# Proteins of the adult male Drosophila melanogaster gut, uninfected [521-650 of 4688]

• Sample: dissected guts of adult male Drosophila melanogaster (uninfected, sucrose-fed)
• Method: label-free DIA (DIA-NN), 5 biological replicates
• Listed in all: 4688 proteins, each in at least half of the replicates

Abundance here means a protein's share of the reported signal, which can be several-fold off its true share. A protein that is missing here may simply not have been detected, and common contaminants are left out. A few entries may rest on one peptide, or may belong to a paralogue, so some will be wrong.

{"rank": 521, "gene": "CDC50", "protein name": "Cell cycle control protein 50A", "abundance (ppm)": 330}
{"rank": 522, "gene": "Dmel\\CG3270", "protein name": "FAD-dependent oxidoreductase domain-containing protein 1", "abundance (ppm)": 330}
{"rank": 523, "gene": "Pep", "protein name": "Zinc finger protein on ecdysone puffs", "abundance (ppm)": 330}
{"rank": 524, "gene": "Dmel\\CG9391", "protein name": "Inositol-1-monophosphatase", "abundance (ppm)": 330}
{"rank": 525, "gene": "Abcd3", "protein name": "ATP-binding cassette sub-family D member 3", "abundance (ppm)": 330}
{"rank": 526, "gene": "Dmel\\CG3625", "protein name": "GH04039p", "abundance (ppm)": 330}
{"rank": 527, "gene": "Prosbeta5", "protein name": "Proteasome subunit beta", "abundance (ppm)": 330}
{"rank": 528, "gene": "Adgf-A", "protein name": "Adenosine deaminase", "abundance (ppm)": 330}
{"rank": 529, "gene": "Arf4/Arf1", "protein name": "ADP ribosylation factor 4", "abundance (ppm)": 330}
{"rank": 530, "gene": "bt", "protein name": "Bent, isoform F", "abundance (ppm)": 320}
{"rank": 531, "gene": "eEF1beta", "protein name": "Probable elongation factor 1-beta", "abundance (ppm)": 320}
{"rank": 532, "gene": "Alp4", "protein name": "Alkaline phosphatase 4", "abundance (ppm)": 320}
{"rank": 533, "gene": "Dmel\\CG5107", "protein name": "GH01257p", "abundance (ppm)": 320}
{"rank": 534, "gene": "nebu", "protein name": "HL01062p", "abundance (ppm)": 320}
{"rank": 535, "gene": "CG30491", "protein name": "NADP-retinol dehydrogenase", "abundance (ppm)": 320}
{"rank": 536, "gene": "Prosbeta3", "protein name": "Proteasome subunit beta type-3", "abundance (ppm)": 320}
{"rank": 537, "gene": "Irp-1B", "protein name": "Cytoplasmic aconitate hydratase", "abundance (ppm)": 320}
{"rank": 538, "gene": "ND-20", "protein name": "Probable NADH dehydrogenase [ubiquinone] iron-sulfur protein 7, mitochondrial", "abundance (ppm)": 320}
{"rank": 539, "gene": "Psat", "protein name": "Phosphoserine aminotransferase", "abundance (ppm)": 320}
{"rank": 540, "gene": "Dmel\\CG17544", "protein name": "Acyl-coenzyme A oxidase", "abundance (ppm)": 320}
{"rank": 541, "gene": "su(r)", "protein name": "Dihydropyrimidine dehydrogenase", "abundance (ppm)": 320}
{"rank": 542, "gene": "dmGlut", "protein name": "Dietary and metabolic glutamate transporter", "abundance (ppm)": 320}
{"rank": 543, "gene": "Galk", "protein name": "GH11113p", "abundance (ppm)": 310}
{"rank": 544, "gene": "Ugt37A2", "protein name": "UDP-glycosyltransferase family 37 member A2", "abundance (ppm)": 310}
{"rank": 545, "gene": "Men", "protein name": "Malic enzyme", "abundance (ppm)": 310}
{"rank": 546, "gene": "eIF2beta", "protein name": "Eukaryotic translation initiation factor 2 subunit 2", "abundance (ppm)": 310}
{"rank": 547, "gene": "ND-19", "protein name": "NADH dehydrogenase [ubiquinone] 1 alpha subcomplex subunit 8", "abundance (ppm)": 310}
{"rank": 548, "gene": "Aralar", "protein name": "Electrogenic aspartate/glutamate antiporter Aralar, mitochondrial", "abundance (ppm)": 310}
{"rank": 549, "gene": "betaTub56D", "protein name": "Tubulin beta-1 chain", "abundance (ppm)": 310}
{"rank": 550, "gene": "ApepP", "protein name": "Xaa-Pro aminopeptidase ApepP", "abundance (ppm)": 310}
{"rank": 551, "gene": "Dmel\\CG3164", "protein name": "Uncharacterized protein, isoform H", "abundance (ppm)": 310}
{"rank": 552, "gene": "Prosbeta1", "protein name": "Proteasome subunit beta", "abundance (ppm)": 310}
{"rank": 553, "gene": "Arpc4", "protein name": "Actin-related protein 2/3 complex subunit 4", "abundance (ppm)": 310}
{"rank": 554, "gene": "CaBP1", "protein name": "Protein disulfide-isomerase A6 homolog", "abundance (ppm)": 310}
{"rank": 555, "gene": "BcDNA:RH09070", "protein name": "RH09070p", "abundance (ppm)": 310}
{"rank": 556, "gene": "Dhrs4", "protein name": "Dehydrogenase/reductase 4", "abundance (ppm)": 310}
{"rank": 557, "gene": "Mlp84B", "protein name": "Muscle LIM protein Mlp84B", "abundance (ppm)": 310}
{"rank": 558, "gene": "Cisd", "protein name": "CDGSH iron-sulfur domain protein", "abundance (ppm)": 310}
{"rank": 559, "gene": "Naxe", "protein name": "NAD(P)H-hydrate epimerase", "abundance (ppm)": 300}
{"rank": 560, "gene": "CG9231", "protein name": "UPF0389 protein CG9231", "abundance (ppm)": 300}
{"rank": 561, "gene": "Rbp1", "protein name": "RNA-binding protein 1", "abundance (ppm)": 300}
{"rank": 562, "gene": "Unc-115a", "protein name": "Uncoordinated 115a, isoform B", "abundance (ppm)": 300}
{"rank": 563, "gene": "Ref1", "protein name": "LD24793p", "abundance (ppm)": 300}
{"rank": 564, "gene": "dMEMO", "protein name": "Protein MEMO1", "abundance (ppm)": 300}
{"rank": 565, "gene": "Chc", "protein name": "Clathrin heavy chain", "abundance (ppm)": 300}
{"rank": 566, "gene": "TER94", "protein name": "Transitional endoplasmic reticulum ATPase TER94", "abundance (ppm)": 300}
{"rank": 567, "gene": "Dmel\\CG1208", "protein name": "Uncharacterized protein, isoform C", "abundance (ppm)": 300}
{"rank": 568, "gene": "ScsbetaG", "protein name": "Succinate--CoA ligase", "abundance (ppm)": 300}
{"rank": 569, "gene": "Psa", "protein name": "Puromycin-sensitive aminopeptidase", "abundance (ppm)": 300}
{"rank": 570, "gene": "spidey", "protein name": "RH59310p", "abundance (ppm)": 300}
{"rank": 571, "gene": "Dmel\\CG33926", "protein name": "Uncharacterized protein, isoform A", "abundance (ppm)": 300}
{"rank": 572, "gene": "Phb1", "protein name": "Prohibitin 1", "abundance (ppm)": 290}
{"rank": 573, "gene": "Hex-C", "protein name": "Phosphotransferase", "abundance (ppm)": 290}
{"rank": 574, "gene": "Dmel\\CG31974", "protein name": "Uncharacterized protein, isoform D", "abundance (ppm)": 290}
{"rank": 575, "gene": "Dmel\\CG10165", "protein name": "Ascorbate ferrireductase (transmembrane)", "abundance (ppm)": 290}
{"rank": 576, "gene": "Tmem214", "protein name": "AT01533p", "abundance (ppm)": 290}
{"rank": 577, "gene": "ND-24", "protein name": "NADH dehydrogenase (Ubiquinone) 24 kDa subunit, isoform A", "abundance (ppm)": 290}
{"rank": 578, "gene": "COX6B", "protein name": "Cytochrome c oxidase subunit", "abundance (ppm)": 290}
{"rank": 579, "gene": "flr", "protein name": "Actin-interacting protein 1", "abundance (ppm)": 290}
{"rank": 580, "gene": "Hel25E", "protein name": "ATP-dependent RNA helicase WM6", "abundance (ppm)": 290}
{"rank": 581, "gene": "und", "protein name": "Methionine aminopeptidase 2", "abundance (ppm)": 290}
{"rank": 582, "gene": "coro", "protein name": "Coronin", "abundance (ppm)": 290}
{"rank": 583, "gene": "ND-75", "protein name": "NADH-ubiquinone oxidoreductase 75 kDa subunit, mitochondrial", "abundance (ppm)": 290}
{"rank": 584, "gene": "eIF2gamma", "protein name": "Eukaryotic translation initiation factor 2 subunit 3", "abundance (ppm)": 290}
{"rank": 585, "gene": "Adss", "protein name": "Adenylosuccinate synthetase", "abundance (ppm)": 290}
{"rank": 586, "gene": "LysRS", "protein name": "Lysine--tRNA ligase", "abundance (ppm)": 290}
{"rank": 587, "gene": "eEF1delta", "protein name": "Probable elongation factor 1-delta", "abundance (ppm)": 280}
{"rank": 588, "gene": "CREG", "protein name": "Cellular repressor of E1A-stimulated genes, isoform A", "abundance (ppm)": 280}
{"rank": 589, "gene": "Sqor", "protein name": "Sulfide:quinone oxidoreductase, mitochondrial", "abundance (ppm)": 280}
{"rank": 590, "gene": "Dmel\\CG6891", "protein name": "Coactosin-like protein", "abundance (ppm)": 280}
{"rank": 591, "gene": "Prosbeta2", "protein name": "Proteasome subunit beta", "abundance (ppm)": 280}
{"rank": 592, "gene": "Dmel\\CG30376", "protein name": "AT13886p", "abundance (ppm)": 280}
{"rank": 593, "gene": "Ostgamma", "protein name": "GH11935p", "abundance (ppm)": 280}
{"rank": 594, "gene": "shv", "protein name": "DnaJ homolog shv", "abundance (ppm)": 280}
{"rank": 595, "gene": "vib", "protein name": "Vibrator, isoform B", "abundance (ppm)": 280}
{"rank": 596, "gene": "GRP170", "protein name": "EG:25E8.1 protein", "abundance (ppm)": 280}
{"rank": 597, "gene": "ND-13B", "protein name": "NADH dehydrogenase (Ubiquinone) 13 kDa B subunit", "abundance (ppm)": 280}
{"rank": 598, "gene": "jar", "protein name": "Myosin heavy chain 95F", "abundance (ppm)": 280}
{"rank": 599, "gene": "Dmel\\CG17097", "protein name": "AB hydrolase-1 domain-containing protein", "abundance (ppm)": 280}
{"rank": 600, "gene": "CCT4", "protein name": "T-complex protein 1 subunit delta", "abundance (ppm)": 270}
{"rank": 601, "gene": "Dmel\\CG12766", "protein name": "Aldo_ket_red domain-containing protein", "abundance (ppm)": 270}
{"rank": 602, "gene": "anon-WO0140519.208", "protein name": "LD45181p", "abundance (ppm)": 270}
{"rank": 603, "gene": "Dmel\\CG4562", "protein name": "Multidrug resistance protein 5, isoform E", "abundance (ppm)": 270}
{"rank": 604, "gene": "Sply", "protein name": "Sphingosine-1-phosphate lyase", "abundance (ppm)": 270}
{"rank": 605, "gene": "levy", "protein name": "Levy, isoform A", "abundance (ppm)": 270}
{"rank": 606, "gene": "DppIII", "protein name": "Dipeptidyl peptidase 3", "abundance (ppm)": 270}
{"rank": 607, "gene": "Cip4", "protein name": "Cdc42-interacting protein 4, isoform B", "abundance (ppm)": 270}
{"rank": 608, "gene": "Dmel\\CG16986", "protein name": "GEO12033p1", "abundance (ppm)": 270}
{"rank": 609, "gene": "CPT2", "protein name": "Carnitine palmitoyltransferase 2", "abundance (ppm)": 270}
{"rank": 610, "gene": "zda", "protein name": "Peptidylprolyl isomerase", "abundance (ppm)": 270}
{"rank": 611, "gene": "SmB", "protein name": "Small nuclear ribonucleoprotein-associated protein B", "abundance (ppm)": 270}
{"rank": 612, "gene": "Gpat4", "protein name": "Glycerol-3-phosphate acyltransferase 4, isoform D", "abundance (ppm)": 270}
{"rank": 613, "gene": "Rpn2", "protein name": "26S proteasome non-ATPase regulatory subunit 1", "abundance (ppm)": 270}
{"rank": 614, "gene": "Prosalpha1", "protein name": "Proteasome subunit alpha type-6", "abundance (ppm)": 270}
{"rank": 615, "gene": "Trx2", "protein name": "Thioredoxin-2", "abundance (ppm)": 270}
{"rank": 616, "gene": "Dmel\\CG16965", "protein name": "MIP16835p1", "abundance (ppm)": 270}
{"rank": 617, "gene": "l(2)gl", "protein name": "Lethal(2) giant larvae protein", "abundance (ppm)": 270}
{"rank": 618, "gene": "Surf4", "protein name": "Surfeit locus protein 4 homolog", "abundance (ppm)": 270}
{"rank": 619, "gene": "PMCA", "protein name": "Calcium-transporting ATPase", "abundance (ppm)": 270}
{"rank": 620, "gene": "eIF3h", "protein name": "Eukaryotic translation initiation factor 3 subunit H", "abundance (ppm)": 260}
{"rank": 621, "gene": "BcDNA:GH18955", "protein name": "GH18955p", "abundance (ppm)": 260}
{"rank": 622, "gene": "OstDelta", "protein name": "Dolichyl-diphosphooligosaccharide--protein glycosyltransferase subunit 2", "abundance (ppm)": 260}
{"rank": 623, "gene": "Arpc2", "protein name": "Actin-related protein 2/3 complex subunit 2", "abundance (ppm)": 260}
{"rank": 624, "gene": "Dmel\\CG5044", "protein name": "3-hydroxyisobutyryl-CoA hydrolase, mitochondrial", "abundance (ppm)": 260}
{"rank": 625, "gene": "Mdr50", "protein name": "ABC-type xenobiotic transporter", "abundance (ppm)": 260}
{"rank": 626, "gene": "Arc1", "protein name": "Activity-regulated cytoskeleton associated protein 1", "abundance (ppm)": 260}
{"rank": 627, "gene": "Indy", "protein name": "Protein I'm not dead yet", "abundance (ppm)": 260}
{"rank": 628, "gene": "Mal-A4", "protein name": "Alpha-glucosidase", "abundance (ppm)": 260}
{"rank": 629, "gene": "ND-B14", "protein name": "NADH dehydrogenase [ubiquinone] 1 alpha subcomplex subunit 6", "abundance (ppm)": 260}
{"rank": 630, "gene": "CtBP", "protein name": "C-terminal-binding protein", "abundance (ppm)": 260}
{"rank": 631, "gene": "UQCR-14", "protein name": "Cytochrome b-c1 complex subunit 7", "abundance (ppm)": 260}
{"rank": 632, "gene": "Dmel\\CG5335", "protein name": "Galectin", "abundance (ppm)": 260}
{"rank": 633, "gene": "vig2", "protein name": "Vig2, isoform B", "abundance (ppm)": 260}
{"rank": 634, "gene": "Fkbp12", "protein name": "Peptidyl-prolyl cis-trans isomerase Fkbp12", "abundance (ppm)": 260}
{"rank": 635, "gene": "Dic1", "protein name": "BcDNA.GH02431", "abundance (ppm)": 260}
{"rank": 636, "gene": "iotaTry", "protein name": "Trypsin iota", "abundance (ppm)": 250}
{"rank": 637, "gene": "Obp99c", "protein name": "GEO07291p1", "abundance (ppm)": 250}
{"rank": 638, "gene": "Ank2", "protein name": "Ankyrin 2, isoform U", "abundance (ppm)": 250}
{"rank": 639, "gene": "ergic53", "protein name": "Ergic53, isoform A", "abundance (ppm)": 250}
{"rank": 640, "gene": "Dmel\\CG34026", "protein name": "GEO11136p1", "abundance (ppm)": 250}
{"rank": 641, "gene": "pAbp", "protein name": "Polyadenylate-binding protein", "abundance (ppm)": 250}
{"rank": 642, "gene": "Dmel\\CG4607", "protein name": "RH58543p", "abundance (ppm)": 250}
{"rank": 643, "gene": "Shmt", "protein name": "Serine hydroxymethyltransferase", "abundance (ppm)": 250}
{"rank": 644, "gene": "Dmel\\CG43788", "protein name": "Uncharacterized protein", "abundance (ppm)": 250}
{"rank": 645, "gene": "Alp2", "protein name": "Alkaline phosphatase", "abundance (ppm)": 250}
{"rank": 646, "gene": "BcDNA:RH27395", "protein name": "Uncharacterized protein, isoform O", "abundance (ppm)": 250}
{"rank": 647, "gene": "CT42567", "protein name": "Putative inorganic phosphate cotransporter", "abundance (ppm)": 250}
{"rank": 648, "gene": "mEFTu1", "protein name": "Elongation factor Tu", "abundance (ppm)": 250}
{"rank": 649, "gene": "Ass", "protein name": "Argininosuccinate synthase", "abundance (ppm)": 250}
{"rank": 650, "gene": "Dmel\\CG5986", "protein name": "Replication stress response regulator SDE2", "abundance (ppm)": 250}